**Rattus norvegicus Dpp3 Dipeptidyl peptidase 3**

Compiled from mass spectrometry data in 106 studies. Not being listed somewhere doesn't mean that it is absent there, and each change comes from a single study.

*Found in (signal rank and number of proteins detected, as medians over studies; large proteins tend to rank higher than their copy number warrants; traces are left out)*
INS-1E cells — #280 of 6300 (2 studies, 150 to 410)
intestinal fluid — #88 of 480 (1 study)
INS-1 832/13 cells — #270 of 3200 (1 study)
NR8383 cells — #300 of 3700 (2 studies, 260 to 340)
oligodendrocyte precursor cells — #300 of 3400 (1 study)
thymus — #330 of 3800 (1 study)
INS-1 cells — #470 of 5000 (1 study)
prostate — #430 of 3900 (1 study)
NR8383 macrophages — #270 of 1300 (1 study)
astrocytes — #460 of 3700 (1 study)
neurointermediate lobe of pituitary — #650 of 7400 (2 studies, 540 to 760)
cardiac fibroblasts — #430 of 2800 (1 study)
cardiomyocyte-neuron co-culture — #410 of 2500 (1 study)
lateral septum — #510 of 3800 (1 study)
cultured neuronal cells — #670 of 6300 (1 study)
submandibular gland — #590 of 4700 (1 study)
medial prefrontal cortex — #590 of 4500 (1 study)
colon — #410 of 1800 (1 study)
frontal cortex — #740 of 5800 (2 studies, 620 to 850)
cardiomyocytes — #580 of 3000 (3 studies, 400 to 650)
trigeminal ganglion — #750 of 4800 (1 study)
Sertoli cells — #730 of 4400 (1 study)
RCS cells — #640 of 3400 (1 study)
lung — #800 of 5100 (3 studies, 710 to 1000)
heart primordium — #960 of 7200 (1 study)
hippocampus — #740 of 4200 (10 studies, middle half 600 to 820)
spermatids — #750 of 4200 (1 study)
primitive heart tube — #1000 of 7100 (1 study)
spermatocytes — #810 of 4300 (1 study)
liver — #700 of 3000 (14 studies, middle half 570 to 750)
bone marrow mesenchymal stromal cells — #1100 of 7300 (1 study)
cerebellar white matter — #920 of 4900 (1 study)
cochlea — #590 of 2000 (1 study)
spinal cord — #1000 of 5500 (4 studies, 340 to 3600)
cerebral cortex — #880 of 3900 (1 study)
spleen — #720 of 2600 (1 study)
brain — #800 of 3200 (9 studies, middle half 770 to 870)
right atrium — #1100 of 5700 (1 study)
kidney — #940 of 4000 (6 studies, 710 to 1200)
neocortex — #860 of 3300 (1 study)
cortical neurons — #860 of 3300 (2 studies, 790 to 940)
left atrium — #1200 of 5600 (1 study)
PC12 cells — #940 of 3600 (3 studies, 180 to 970)
medial amygdala — #1100 of 4500 (1 study)
C6 cells — #580 of 1300 (1 study)
cerebellum molecular layer — #1100 of 5100 (1 study)
bronchoalveolar lavage fluid — #530 of 1100 (1 study)
left ventricle — #1300 of 5400 (1 study)
ovary — #870 of 2400 (1 study)
urine — #790 of 1900 (1 study)
right ventricle — #1400 of 5300 (1 study)
testis — #1000 of 3000 (4 studies, 710 to 1400)
heart — #1200 of 4200 (9 studies, middle half 1200 to 1900)
kidney tubules — #1500 of 5900 (1 study)
visual cortex — #860 of 1900 (1 study)
primary hepatocytes — #920 of 2200 (1 study)
heart ventricle — #1100 of 2100 (1 study)
skeletal muscle — #1400 of 3400 (1 study)
glomerulus — #1900 of 6200 (1 study)
R28 cells — #1600 of 4200 (1 study)
heart left ventricle — #1500 of 3300 (4 studies, 460 to 1600)
nucleus accumbens — #2100 of 5900 (2 studies, 940 to 3300)
atrial cardiomyocytes — #2500 of 4400 (1 study)

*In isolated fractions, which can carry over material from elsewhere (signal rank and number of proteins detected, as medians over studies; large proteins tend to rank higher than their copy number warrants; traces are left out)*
INS-1E cells, cytoplasm — #180 of 6800 (1 study)
prefrontal cortex, synaptosol — #94 of 850 (1 study)
prefrontal cortex, cytosol — #110 of 1200 (2 studies)
PC12 cells, culture medium — #200 of 1600 (2 studies, 180 to 220)
prefrontal cortex, non-synaptic mitochondria — #170 of 960 (1 study)
cultured neurons, membranes — #270 of 2300 (1 study)
juxtamedullary renal cortex, depleted of abundant proteins — #260 of 1500 (1 study)
outer renal cortex, depleted of abundant proteins — #290 of 1500 (1 study)
cultured neuronal cells, culture medium — #420 of 2900 (1 study)
frontal cortex, synaptosomes — #860 of 6700 (1 study)
hippocampus, synaptoneurosomes — #800 of 3800 (1 study)
liver, microsomes — #1100 of 5400 (1 study)

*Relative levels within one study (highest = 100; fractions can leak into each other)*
liver 100, brain 80, kidney 79, spleen 71, down to skeletal muscle 20
kidney 100, lung 71, testis 65, skeletal muscle 46
fractions of INS-1E cells: cytoplasm 100, whole 36, membranes 1, nucleus 1

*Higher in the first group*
7-day myotubes vs undifferentiated myoblasts [membrane-enriched fraction of rat L6 myoblast cell line differentiated into myotubes]: 1.5× (n=3)

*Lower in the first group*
bile acid diet (1% w/w, 10 days) vs control diet [colonic epithelial cells isolated from male Wistar Munich rats]: 1.3× (n=5)

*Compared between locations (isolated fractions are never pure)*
C6 glioma cells vs astrocytes [Rattus norvegicus]: quantified only in Astrocytes alone (n=11)
cardiac fibroblasts vs cardiomyocytes [Rattus norvegicus]: 1.6× higher (n=3)
defect callus with scaffold vs contralateral bone, diabetic rats, 21 days [femoral bone tissue of rats]: 1.4× lower (n=4)
cytoplasm vs total lysate [Rattus norvegicus INS-1E cells]: 2.2× higher (n=3)
membrane fraction vs total lysate [Rattus norvegicus INS-1E cells]: 42× lower (n=3)
nucleus vs total lysate [Rattus norvegicus INS-1E cells]: 44× lower (n=3)
leg muscle vs kidney [Rattus norvegicus]: 2× lower (n=4)
testis vs liver, both fresh frozen [Rattus norvegicus]: 1.6× lower (n=4)